Nudt12, NAD-capped RNA hydrolase NUDT12, Rattus norvegicus [D4A2H8]

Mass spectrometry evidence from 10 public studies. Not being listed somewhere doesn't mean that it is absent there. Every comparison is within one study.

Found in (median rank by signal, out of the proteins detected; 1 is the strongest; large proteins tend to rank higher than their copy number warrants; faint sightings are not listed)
heart; rank 2800 of 6700 (1 study)
spinal cord; rank 2800 of 6700 (2 studies, 2700 to 2900)
left ventricle; rank 3100 of 5400 (1 study)
hippocampus; rank 3600 of 7300 (2 studies, 2400 to 4800)
kidney; rank 3700 of 7600 (2 studies, 3500 to 3900)
right ventricle; rank 3200 of 5300 (1 study)
left atrium; rank 3500 of 5600 (1 study)
right atrium; rank 3700 of 5700 (1 study)
kidney tubules; rank 3900 of 5900 (1 study)

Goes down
Tbx18 transduction vs GFP transduction, in neonatal rat ventricular myocytes in culture: 1.5x (n=5)